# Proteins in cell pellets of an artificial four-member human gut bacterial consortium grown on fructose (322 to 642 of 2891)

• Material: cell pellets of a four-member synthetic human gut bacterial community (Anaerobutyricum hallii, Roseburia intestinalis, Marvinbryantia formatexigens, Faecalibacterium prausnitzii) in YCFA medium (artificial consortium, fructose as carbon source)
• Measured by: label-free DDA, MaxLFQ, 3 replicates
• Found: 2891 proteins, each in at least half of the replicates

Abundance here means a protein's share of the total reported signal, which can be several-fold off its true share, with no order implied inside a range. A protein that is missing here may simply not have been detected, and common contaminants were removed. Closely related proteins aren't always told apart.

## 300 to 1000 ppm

| Gene or accession | Description | Organism |
| --- | --- | --- |
| EET58229.1 | basic membrane protein | Marvinbryantia formatexigens |
| EET58650.1 | branched-chain amino acid ABC transporter, permease protein | Marvinbryantia formatexigens |
| EET58968.1 | translation elongation factor G | Marvinbryantia formatexigens |
| EET59606.1 | receptor family ligand-binding protein | Marvinbryantia formatexigens |
| EET59800.1 | ABC transporter, solute-binding protein | Marvinbryantia formatexigens |
| EET59932.1 | ribosomal protein L1 | Marvinbryantia formatexigens |
| EET59939.1 | pyruvate, phosphate dikinase | Marvinbryantia formatexigens |
| EET60018.1 | ribosomal protein L10 | Marvinbryantia formatexigens |
| EET60105.1 | ribosomal protein L23 | Marvinbryantia formatexigens |
| EET60713.1 | BMC domain protein | Marvinbryantia formatexigens |
| EET60715.1 | ethanolamine ammonia-lyase, large subunit | Marvinbryantia formatexigens |
| EET61196.1 | galactose/glucose-binding lipoprotein | Marvinbryantia formatexigens |
| EET61655.1 | hydrolyase, tartrate alpha subunit/fumarate domain protein, Fe-S type | Marvinbryantia formatexigens |
| EET61665.1 | L-lactate dehydrogenase | Marvinbryantia formatexigens |
| EET61671.1 | pterin binding enzyme | Marvinbryantia formatexigens |
| EET61673.1 | corrinoid/iron-sulfur protein small subunit | Marvinbryantia formatexigens |
| EET61950.1 | translation elongation factor Ts | Marvinbryantia formatexigens |
| EET62068.1 | cell wall-binding repeat protein | Marvinbryantia formatexigens |
| EET62369.1 | putative IMP dehydrogenase | Marvinbryantia formatexigens |
| EET62644.1 | ABC transporter, solute-binding protein | Marvinbryantia formatexigens |
| EET62789.1 | ABC transporter, solute-binding protein | Marvinbryantia formatexigens |
| WP_005343419.1 | 3-hydroxybutyryl-CoA dehydrogenase |  |
| WP_005346657.1 | ketol-acid reductoisomerase | Anaerobutyricum hallii |
| WP_005920250.1 | 50S ribosomal protein L32 |  |
| WP_005926533.1 | 50S ribosomal protein L31 |  |
| WP_005928429.1 | 3-deoxy-7-phosphoheptulonate synthase | Faecalibacterium prausnitzii |
| WP_005928513.1 | dipeptide epimerase | Faecalibacterium prausnitzii |
| WP_005928700.1 | PTS transporter subunit EIIC | Faecalibacterium prausnitzii |
| WP_005928846.1 | glycoside hydrolase family 3 protein | Faecalibacterium prausnitzii |
| WP_005929020.1 | hypothetical protein | Faecalibacterium prausnitzii |
| WP_005929185.1 | serine--tRNA ligase | Faecalibacterium prausnitzii |
| WP_005929193.1 | TrkA family potassium uptake protein | Faecalibacterium prausnitzii |
| WP_005929264.1 | HU family DNA-binding protein | Faecalibacterium prausnitzii |
| WP_005929278.1 | dihydroorotase | Faecalibacterium prausnitzii |
| WP_005929284.1 | Sapep family Mn(2+)-dependent dipeptidase | Faecalibacterium prausnitzii |
| WP_005929308.1 | (d)CMP kinase | Faecalibacterium prausnitzii |
| WP_005929348.1 | ketol-acid reductoisomerase | Faecalibacterium prausnitzii |
| WP_005929477.1 | 6-phospho-beta-glucosidase | Faecalibacterium prausnitzii |
| WP_005930099.1 | cysteine--tRNA ligase | Faecalibacterium prausnitzii |
| WP_005930275.1 | F0F1 ATP synthase subunit B | Faecalibacterium prausnitzii |
| WP_005930411.1 | peptide chain release factor 2 | Faecalibacterium prausnitzii |
| WP_005930542.1 | glutamine-hydrolyzing GMP synthase | Faecalibacterium prausnitzii |
| WP_005930972.1 | phenylalanine--tRNA ligase subunit alpha | Faecalibacterium prausnitzii |
| WP_005931014.1 | cytidine deaminase | Faecalibacterium prausnitzii |
| WP_005931044.1 | phosphopentomutase | Faecalibacterium prausnitzii |
| WP_005931205.1 | arginine--tRNA ligase | Faecalibacterium prausnitzii |
| WP_005931401.1 | mannonate dehydratase | Faecalibacterium prausnitzii |
| WP_005931478.1 | glucuronate isomerase | Faecalibacterium prausnitzii |
| WP_005931526.1 | toxic anion resistance protein | Faecalibacterium prausnitzii |
| WP_005931845.1 | hypoxanthine phosphoribosyltransferase | Faecalibacterium prausnitzii |
| WP_005931925.1 | ferredoxin-like protein | Faecalibacterium prausnitzii |
| WP_005932217.1 | CdaR family transcriptional regulator | Faecalibacterium prausnitzii |
| WP_005932249.1 | ABC transporter ATP-binding protein | Faecalibacterium prausnitzii |
| WP_005932252.1 | ATP-binding cassette domain-containing protein | Faecalibacterium prausnitzii |
| WP_005932387.1 | hypothetical protein | Faecalibacterium prausnitzii |
| WP_005932613.1 | bifunctional metallophosphatase/5'-nucleotidase | Faecalibacterium prausnitzii |
| WP_005932647.1 | 50S ribosomal protein L28 |  |
| WP_005932707.1 | UDP-N-acetylmuramoyl-L-alanine--D-glutamate ligase | Faecalibacterium prausnitzii |
| WP_005932951.1 | ribosome biogenesis GTPase Der | Faecalibacterium prausnitzii |
| WP_005933076.1 | peptidase T | Faecalibacterium prausnitzii |
| WP_005933386.1 | adenine phosphoribosyltransferase | Faecalibacterium prausnitzii |
| WP_005933408.1 | phospho-sugar mutase | Faecalibacterium prausnitzii |
| WP_005933459.1 | HU family DNA-binding protein | Faecalibacterium prausnitzii |
| WP_005933505.1 | RICIN domain-containing protein | Faecalibacterium prausnitzii |
| WP_005933700.1 | Asp23/Gls24 family envelope stress response protein | Faecalibacterium prausnitzii |
| WP_005933702.1 | transcription antitermination factor NusB | Faecalibacterium prausnitzii |
| WP_005934206.1 | ACT domain-containing protein | Faecalibacterium prausnitzii |
| WP_005934224.1 | preprotein translocase subunit YajC | Faecalibacterium prausnitzii |
| WP_005934429.1 | N-acetylneuraminate lyase | Faecalibacterium prausnitzii |
| WP_005934513.1 | alpha/beta hydrolase | Faecalibacterium prausnitzii |
| WP_005934520.1 | Fe-S cluster assembly scaffold protein NifU | Faecalibacterium prausnitzii |
| WP_005934620.1 | YggS family pyridoxal phosphate-dependent enzyme | Faecalibacterium prausnitzii |
| WP_005934646.1 | twin-arginine translocase TatA/TatE family subunit | Faecalibacterium prausnitzii |
| WP_005934650.1 | DJ-1/PfpI family protein | Faecalibacterium prausnitzii |
| WP_005934701.1 | response regulator transcription factor | Faecalibacterium prausnitzii |
| WP_005934703.1 | redox-regulated ATPase YchF | Faecalibacterium prausnitzii |
| WP_005934829.1 | outer membrane insertion C- signal | Faecalibacterium prausnitzii |
| WP_005934836.1 | sugar ABC transporter permease | Faecalibacterium prausnitzii |
| WP_005934875.1 | ribonuclease Y | Faecalibacterium prausnitzii |
| WP_005934878.1 | RidA family protein | Faecalibacterium prausnitzii |
| WP_005934904.1 | 50S ribosomal protein L30 |  |
| WP_005934949.1 | hypothetical protein | Faecalibacterium prausnitzii |
| WP_005935297.1 | acetyl-CoA carboxylase carboxyltransferase subunit beta | Faecalibacterium prausnitzii |
| WP_005935305.1 | nitronate monooxygenase | Faecalibacterium prausnitzii |
| WP_005935367.1 | transcription elongation factor GreA | Faecalibacterium prausnitzii |
| WP_005935370.1 | lysine--tRNA ligase | Faecalibacterium prausnitzii |
| WP_005935606.1 | Lrp/AsnC family transcriptional regulator |  |
| WP_006855234.1 | HPr(Ser) kinase/phosphatase | Roseburia intestinalis |
| WP_006855301.1 | ACP S-malonyltransferase | Roseburia intestinalis |
| WP_006855334.1 | lysine--tRNA ligase | Roseburia intestinalis |
| WP_006855678.1 | serine--tRNA ligase | Roseburia intestinalis |
| WP_006855790.1 | histidine--tRNA ligase | Roseburia intestinalis |
| WP_006855877.1 | LCP family protein | Roseburia intestinalis |
| WP_006855938.1 | ABC transporter permease subunit | Roseburia intestinalis |
| WP_006856124.1 | cell division protein FtsZ | Roseburia intestinalis |
| WP_006856151.1 | adenylosuccinate synthase | Roseburia intestinalis |
| WP_006856155.1 | methylglyoxal synthase | Roseburia intestinalis |
| WP_006856177.1 | bacteriohemerythrin | Roseburia intestinalis |
| WP_006856183.1 | lactate utilization protein |  |
| WP_006856187.1 | methyl-accepting chemotaxis protein |  |
| WP_006856192.1 | amidohydrolase | Roseburia intestinalis |
| WP_006856279.1 | glucose-1-phosphate adenylyltransferase subunit GlgD |  |
| WP_006856310.1 | HU family DNA-binding protein |  |
| WP_006856367.1 | 50S ribosomal protein L13 | Roseburia intestinalis |
| WP_006856382.1 | fibronectin type III domain protein | Roseburia intestinalis |
| WP_006856616.1 | single-stranded DNA-binding protein |  |
| WP_006856624.1 | carbohydrate ABC transporter permease | Roseburia intestinalis |
| WP_006856643.1 | lipopolysaccharide biosynthesis protein RfbH | Roseburia intestinalis |
| WP_006856644.1 | glucose-1-phosphate cytidylyltransferase | Roseburia intestinalis |
| WP_006856759.1 | FprA family A-type flavoprotein | Roseburia intestinalis |
| WP_006856799.1 | ABC transporter substrate-binding protein | Roseburia intestinalis |
| WP_006856887.1 | ROK family glucokinase | Roseburia intestinalis |
| WP_006856969.1 | HlyD family efflux transporter periplasmic adaptor subunit | Roseburia intestinalis |
| WP_006856976.1 | IMP dehydrogenase | Roseburia intestinalis |
| WP_006856993.1 | 3-phosphoserine/phosphohydroxythreonine transaminase | Roseburia intestinalis |
| WP_006857002.1 | glycine--tRNA ligase | Roseburia intestinalis |
| WP_006857198.1 | O-acetylhomoserine aminocarboxypropyltransferase/cysteine synthase | Roseburia intestinalis |
| WP_006857316.1 | butyryl-CoA:acetate CoA-transferase | Roseburia intestinalis |
| WP_006857392.1 | cobalt chelatase | Roseburia intestinalis |
| WP_006857452.1 | methyl-accepting chemotaxis protein | Roseburia intestinalis |
| WP_006857472.1 | chemotaxis protein CheW |  |
| WP_006857647.1 | Asp23/Gls24 family envelope stress response protein |  |
| WP_006857668.1 | septum site-determining protein MinD | Roseburia intestinalis |
| WP_006857741.1 | protein jag |  |
| WP_006857765.1 | amino acid ABC transporter ATP-binding protein | Roseburia intestinalis |
| WP_006857849.1 | adenylate kinase | Roseburia intestinalis |
| WP_006857859.1 | 50S ribosomal protein L14 |  |
| WP_006857860.1 | 30S ribosomal protein S17 |  |
| WP_006857939.1 | LL-diaminopimelate aminotransferase | Roseburia intestinalis |
| WP_006858029.1 | threonine synthase | Roseburia intestinalis |
| WP_006858099.1 | fructose-6-phosphate aldolase | Roseburia intestinalis |
| WP_006858103.1 | 2,3-bisphosphoglycerate-independent phosphoglycerate mutase | Roseburia intestinalis |
| WP_006858124.1 | fucose isomerase | Roseburia intestinalis |
| WP_006858140.1 | cold-shock protein | Roseburia intestinalis |
| WP_006858175.1 | hypothetical protein | Roseburia intestinalis |
| WP_006858218.1 | ATP-dependent Clp endopeptidase proteolytic subunit ClpP |  |
| WP_006858225.1 | branched-chain amino acid aminotransferase | Roseburia intestinalis |
| WP_006858406.1 | argininosuccinate synthase | Roseburia intestinalis |
| WP_006858535.1 | 50S ribosomal protein L19 |  |
| WP_006858907.1 | ribosome recycling factor | Roseburia intestinalis |
| WP_006858926.1 | methyl-accepting chemotaxis protein | Roseburia intestinalis |
| WP_006858929.1 | 50S ribosomal protein L20 |  |
| WP_006859048.1 | DNA-directed RNA polymerase subunit beta' | Roseburia intestinalis |
| WP_015520447.1 | chemotaxis protein CheA | Roseburia intestinalis |
| WP_015521979.1 | rod shape-determining protein | Roseburia intestinalis |
| WP_015559808.1 | orotate phosphoribosyltransferase |  |
| WP_015560093.1 | 30S ribosomal protein S10 |  |
| WP_015560481.1 | polyribonucleotide nucleotidyltransferase | Roseburia intestinalis |
| WP_015560524.1 | YebC/PmpR family DNA-binding transcriptional regulator | Roseburia intestinalis |
| WP_015561561.1 | 6-phosphofructokinase | Roseburia intestinalis |
| WP_021906453.1 | acyl-CoA dehydrogenase |  |
| WP_021907063.1 | propanediol utilization microcompartment protein PduB |  |
| WP_021907837.1 | 30S ribosomal protein S5 |  |
| WP_022113002.1 | xanthine phosphoribosyltransferase | Roseburia intestinalis |
| WP_022113009.1 | elongation factor G | Roseburia intestinalis |
| WP_022113042.1 | transcription termination/antitermination protein NusA | Roseburia intestinalis |
| WP_035393334.1 | phosphoribosylaminoimidazolesuccinocarboxamide synthase | Faecalibacterium prausnitzii |
| WP_035393384.1 | flavodoxin family protein | Faecalibacterium prausnitzii |
| WP_035393397.1 | DegV family protein | Faecalibacterium prausnitzii |
| WP_035393570.1 | UTP--glucose-1-phosphate uridylyltransferase | Faecalibacterium prausnitzii |
| WP_035393707.1 | aldose epimerase | Faecalibacterium prausnitzii |
| WP_035393744.1 | NAD(P)-dependent glycerol-3-phosphate dehydrogenase | Faecalibacterium prausnitzii |
| WP_035393983.1 | hypothetical protein | Faecalibacterium prausnitzii |
| WP_035393990.1 | inosine monophosphate cyclohydrolase | Faecalibacterium prausnitzii |
| WP_035394052.1 | radical SAM protein | Faecalibacterium prausnitzii |
| WP_035394610.1 | glutamate--tRNA ligase | Faecalibacterium prausnitzii |
| WP_035394642.1 | NTP transferase domain-containing protein | Faecalibacterium prausnitzii |
| WP_035394885.1 | M3 family oligoendopeptidase | Faecalibacterium prausnitzii |
| WP_044998444.1 | beta-ketoacyl-ACP synthase II | Roseburia intestinalis |
| WP_044998455.1 | PTS transporter subunit EIIA | Roseburia intestinalis |
| WP_044998866.1 | dTDP-glucose 4,6-dehydratase | Roseburia intestinalis |
| WP_044999228.1 | 50S ribosomal protein L6 |  |
| WP_044999254.1 | diaminopimelate epimerase | Roseburia intestinalis |
| WP_050762810.1 | threonine--tRNA ligase | Faecalibacterium prausnitzii |
| WP_082210798.1 | recombinase RecA | Faecalibacterium prausnitzii |
| WP_082210803.1 | PFL family protein | Faecalibacterium prausnitzii |
| WP_082241340.1 | glycogen/starch/alpha-glucan phosphorylase | Roseburia intestinalis |
| WP_096238951.1 | enoyl-CoA hydratase | Anaerobutyricum hallii |
| WP_096239574.1 | bifunctional 4-hydroxy-3-methylbut-2-enyl diphosphate reductase/30S ribosomal protein S1 | Anaerobutyricum hallii |
| WP_096241090.1 | 50S ribosomal protein L10 | Anaerobutyricum hallii |
| WP_096241303.1 | propanediol/glycerol family dehydratase large subunit | Anaerobutyricum hallii |
| WP_097771118.1 | tyrosine--tRNA ligase | Faecalibacterium prausnitzii |
| WP_097771158.1 | ATP-dependent Clp protease ATP-binding subunit ClpX | Faecalibacterium prausnitzii |
| WP_097771886.1 | glutamine synthetase type III | Faecalibacterium prausnitzii |
| WP_097771893.1 | translational GTPase TypA | Faecalibacterium prausnitzii |
| WP_099357179.1 | DivIVA domain-containing protein | Faecalibacterium prausnitzii |
| WP_099357185.1 | noncanonical pyrimidine nucleotidase, YjjG family | Faecalibacterium prausnitzii |
| WP_099357205.1 | 1-deoxy-D-xylulose-5-phosphate reductoisomerase | Faecalibacterium prausnitzii |
| WP_099357217.1 | ABC transporter permease | Faecalibacterium prausnitzii |
| WP_099357311.1 | FMN-binding protein | Faecalibacterium prausnitzii |
| WP_099357345.1 | SDR family oxidoreductase | Faecalibacterium prausnitzii |
| WP_134523148.1 | sugar ABC transporter substrate-binding protein | Roseburia intestinalis |

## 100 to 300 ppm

| Gene or accession | Protein name | Organism |
| --- | --- | --- |
| EET58156.1 | sodium ion-translocating decarboxylase, beta subunit | Marvinbryantia formatexigens |
| EET58197.1 | carboxyl transferase domain protein | Marvinbryantia formatexigens |
| EET58401.1 | single-strand binding family protein | Marvinbryantia formatexigens |
| EET58678.1 | trigger factor | Marvinbryantia formatexigens |
| EET58973.1 | ribosomal protein L17 | Marvinbryantia formatexigens |
| EET58976.1 | ribosomal protein S4 | Marvinbryantia formatexigens |
| EET59313.1 | 2,3-bisphosphoglycerate-independent phosphoglycerate mutase | Marvinbryantia formatexigens |
| EET59516.1 | ribosomal subunit interface protein | Marvinbryantia formatexigens |
| EET59613.1 | pyrimidine-nucleoside phosphorylase | Marvinbryantia formatexigens |
| EET59931.1 | ribosomal protein L11 | Marvinbryantia formatexigens |
| EET60103.1 | 50S ribosomal protein L3 | Marvinbryantia formatexigens |
| EET60115.1 | ribosomal protein L5 | Marvinbryantia formatexigens |
| EET60122.1 | ribosomal protein L15 | Marvinbryantia formatexigens |
| EET60245.1 | putative translation elongation factor G | Marvinbryantia formatexigens |
| EET60629.1 | formate--tetrahydrofolate ligase | Marvinbryantia formatexigens |
| EET61452.1 | hypothetical protein BRYFOR_06627 | Marvinbryantia formatexigens |
| EET61674.1 | CO dehydrogenase/CO-methylating acetyl-CoA synthase complex, beta subunit | Marvinbryantia formatexigens |
| EET61695.1 | ribosomal protein L19 | Marvinbryantia formatexigens |
| EET62664.1 | arabinose-binding protein | Marvinbryantia formatexigens |
| EET62688.1 | glucose-6-phosphate isomerase | Marvinbryantia formatexigens |
| EET62754.1 | cobalt chelatase (CbiK) | Marvinbryantia formatexigens |
| WP_005922680.1 | hypothetical protein | Faecalibacterium prausnitzii |
| WP_005928706.1 | 50S ribosomal protein L11 methyltransferase | Faecalibacterium prausnitzii |
| WP_005929126.1 | RNA-binding S4 domain-containing protein | Faecalibacterium prausnitzii |
| WP_005929268.1 | glutamine-hydrolyzing carbamoyl-phosphate synthase small subunit | Faecalibacterium prausnitzii |
| WP_005929272.1 | dihydroorotate dehydrogenase | Faecalibacterium prausnitzii |
| WP_005929274.1 | dihydroorotate dehydrogenase electron transfer subunit | Faecalibacterium prausnitzii |
| WP_005929728.1 | asparagine--tRNA ligase | Faecalibacterium prausnitzii |
| WP_005929737.1 | hypothetical protein | Faecalibacterium prausnitzii |
| WP_005930075.1 | hypothetical protein | Faecalibacterium prausnitzii |
| WP_005930190.1 | phosphoenolpyruvate--protein phosphotransferase | Faecalibacterium prausnitzii |
| WP_005931397.1 | mannitol dehydrogenase family protein | Faecalibacterium prausnitzii |
| WP_005931438.1 | 5-dehydro-4-deoxy-D-glucuronate isomerase | Faecalibacterium prausnitzii |
| WP_005931511.1 | ribose 5-phosphate isomerase B | Faecalibacterium prausnitzii |
| WP_005931895.1 | MOSC domain-containing protein | Faecalibacterium prausnitzii |
| WP_005932199.1 | phosphoribosylaminoimidazolecarboxamide formyltransferase | Faecalibacterium prausnitzii |
| WP_005932606.1 | oleate hydratase | Faecalibacterium prausnitzii |
| WP_005932665.1 | sporulation protein YtfJ | Faecalibacterium prausnitzii |
| WP_005932892.1 | leucine--tRNA ligase | Faecalibacterium prausnitzii |
| WP_005933006.1 | methionine--tRNA ligase | Faecalibacterium prausnitzii |
| WP_005933079.1 | F0F1 ATP synthase subunit beta | Faecalibacterium prausnitzii |
| WP_005933098.1 | trigger factor | Faecalibacterium prausnitzii |
| WP_005933122.1 | aminopeptidase | Faecalibacterium prausnitzii |
| WP_005933130.1 | translation initiation factor IF-2 | Faecalibacterium prausnitzii |
| WP_005933380.1 | alanine--tRNA ligase | Faecalibacterium prausnitzii |
| WP_005933848.1 | Asp23/Gls24 family envelope stress response protein | Faecalibacterium prausnitzii |
| WP_005933865.1 | flavodoxin-dependent (E)-4-hydroxy-3-methylbut-2-enyl-diphosphate synthase | Faecalibacterium prausnitzii |
| WP_005934255.1 | rRNA maturation RNase YbeY | Faecalibacterium prausnitzii |
| WP_005934338.1 | aminotransferase class I/II-fold pyridoxal phosphate-dependent enzyme | Faecalibacterium prausnitzii |
| WP_005934370.1 | isoleucine--tRNA ligase | Faecalibacterium prausnitzii |
| WP_005934433.1 | lipolytic enzyme, G-D-S-L | Faecalibacterium prausnitzii |
| WP_005934526.1 | iron-containing alcohol dehydrogenase | Faecalibacterium prausnitzii |
| WP_005934705.1 | 5'-methylthioadenosine/adenosylhomocysteine nucleosidase | Faecalibacterium prausnitzii |
| WP_005934814.1 | tryptophan--tRNA ligase | Faecalibacterium prausnitzii |
| WP_005935201.1 | bifunctional folylpolyglutamate synthase/dihydrofolate synthase | Faecalibacterium prausnitzii |
| WP_005935301.1 | beta-ketoacyl-ACP synthase III | Faecalibacterium prausnitzii |
| WP_005935350.1 | ABC transporter substrate-binding protein | Faecalibacterium prausnitzii |
| WP_005936170.1 | rod shape-determining protein | Faecalibacterium prausnitzii |
| WP_005936506.1 | 6-phosphofructokinase | Faecalibacterium prausnitzii |
| WP_006855182.1 | homoserine dehydrogenase | Roseburia intestinalis |
| WP_006855202.1 | RidA family protein |  |
| WP_006855226.1 | glutamine synthetase | Roseburia intestinalis |
| WP_006855297.1 | acetyl-CoA carboxylase carboxyl transferase subunit | Roseburia intestinalis |
| WP_006855300.1 | 3-oxoacyl-[acyl-carrier-protein] reductase | Roseburia intestinalis |
| WP_006855302.1 | enoyl-[acyl-carrier-protein] reductase FabK | Roseburia intestinalis |
| WP_006855808.1 | dihydroorotate dehydrogenase | Roseburia intestinalis |
| WP_006855825.1 | sugar kinase | Roseburia intestinalis |
| WP_006855936.1 | ATP-binding cassette domain-containing protein | Roseburia intestinalis |
| WP_006855937.1 | ABC transporter ATP-binding protein |  |
| WP_006855945.1 | methyl-accepting chemotaxis protein | Roseburia intestinalis |
| WP_006856140.1 | hypothetical protein | Roseburia intestinalis |
| WP_006856172.1 | NADPH-dependent glutamate synthase | Roseburia intestinalis |
| WP_006856272.1 | hypothetical protein | Roseburia intestinalis |
| WP_006856273.1 | ribose-phosphate pyrophosphokinase | Roseburia intestinalis |
| WP_006856297.1 | response regulator transcription factor | Roseburia intestinalis |
| WP_006856368.1 | 30S ribosomal protein S9 | Roseburia intestinalis |
| WP_006856628.1 | alpha-glucosidase | Roseburia intestinalis |
| WP_006856642.1 | thiamine pyrophosphate-binding protein | Roseburia intestinalis |
| WP_006856694.1 | phosphoglucosamine mutase | Roseburia intestinalis |
| WP_006856833.1 | TRAP transporter substrate-binding protein | Roseburia intestinalis |
| WP_006856994.1 | phosphoglycerate dehydrogenase | Roseburia intestinalis |
| WP_006857146.1 | tyrosine--tRNA ligase | Roseburia intestinalis |
| WP_006857503.1 | GTP-sensing pleiotropic transcriptional regulator CodY | Roseburia intestinalis |
| WP_006857851.1 | 50S ribosomal protein L15 |  |
| WP_006857878.1 | orotidine-5'-phosphate decarboxylase | Roseburia intestinalis |
| WP_006858033.1 | RnfABCDGE type electron transport complex subunit B | Roseburia intestinalis |
| WP_006858039.1 | protein-glutamate O-methyltransferase CheR | Roseburia intestinalis |
| WP_006858049.1 | OadG family protein | Roseburia intestinalis |
| WP_006858056.1 | 30S ribosomal protein S15 |  |
| WP_006858257.1 | hypothetical protein | Roseburia intestinalis |
| WP_006858283.1 | glycosyl hydrolase | Roseburia intestinalis |
| WP_006858354.1 | hypothetical protein |  |
| WP_006859049.1 | DNA-directed RNA polymerase subunit beta | Roseburia intestinalis |
| WP_006859056.1 | 30S ribosomal protein S7 | Roseburia intestinalis |
| WP_006859126.1 | DUF2225 domain-containing protein | Roseburia intestinalis |
| WP_006859127.1 | glutamine--tRNA ligase/YqeY domain fusion protein | Roseburia intestinalis |
| WP_006859165.1 | RNA polymerase sigma factor RpoD | Roseburia intestinalis |
| WP_015520028.1 | carbamate kinase | Roseburia intestinalis |
| WP_015520425.1 | glutamate--tRNA ligase |  |
| WP_015521812.1 | 1-phosphofructokinase | Roseburia intestinalis |
| WP_015522161.1 | HAMP domain-containing protein | Roseburia intestinalis |
| WP_015560473.1 | UDP-glucose 4-epimerase GalE | Roseburia intestinalis |
| WP_015561252.1 | phosphoribosylformylglycinamidine cyclo-ligase | Roseburia intestinalis |
| WP_021906549.1 | 50S ribosomal protein L1 |  |
| WP_021907828.1 | 50S ribosomal protein L4 |  |
| WP_022111725.1 | ornithine carbamoyltransferase | Roseburia intestinalis |
| WP_022112403.1 | InlB B-repeat-containing protein | Roseburia intestinalis |
| WP_022113196.1 | DNA polymerase III subunit beta | Roseburia intestinalis |
| WP_035393390.1 | PTS glucose transporter subunit IIA | Faecalibacterium prausnitzii |
| WP_035393574.1 | phosphate ABC transporter substrate-binding protein | Faecalibacterium prausnitzii |
| WP_035393789.1 | PH domain-containing protein | Faecalibacterium prausnitzii |
| WP_035394155.1 | twin-arginine translocation signal domain-containing protein | Faecalibacterium prausnitzii |
| WP_035394253.1 | amidohydrolase | Faecalibacterium prausnitzii |
| WP_035394446.1 | PhoH family protein | Faecalibacterium prausnitzii |
| WP_035394769.1 | histidine--tRNA ligase | Faecalibacterium prausnitzii |
| WP_035394877.1 | twin-arginine translocation signal domain-containing protein | Faecalibacterium prausnitzii |
| WP_035394911.1 | xanthine phosphoribosyltransferase | Faecalibacterium prausnitzii |
| WP_035395064.1 | malate dehydrogenase | Faecalibacterium prausnitzii |
| WP_044998454.1 | phosphoenolpyruvate--protein phosphotransferase | Roseburia intestinalis |
| WP_044998875.1 | aspartate kinase | Roseburia intestinalis |
| WP_044998978.1 | NADP-dependent malic enzyme | Roseburia intestinalis |
| WP_044999444.1 | threonine ammonia-lyase | Roseburia intestinalis |
| WP_044999547.1 | aspartate carbamoyltransferase | Roseburia intestinalis |
| WP_050762763.1 | M24 family metallopeptidase | Faecalibacterium prausnitzii |
| WP_082210751.1 | histidinol-phosphatase HisJ family protein | Faecalibacterium prausnitzii |
| WP_097772530.1 | glycine--tRNA ligase | Faecalibacterium prausnitzii |
| WP_099357181.1 | threonine synthase | Faecalibacterium prausnitzii |
| WP_134523005.1 | cysteine desulfurase NifS | Roseburia intestinalis |
| WP_134523135.1 | efflux RND transporter periplasmic adaptor subunit | Roseburia intestinalis |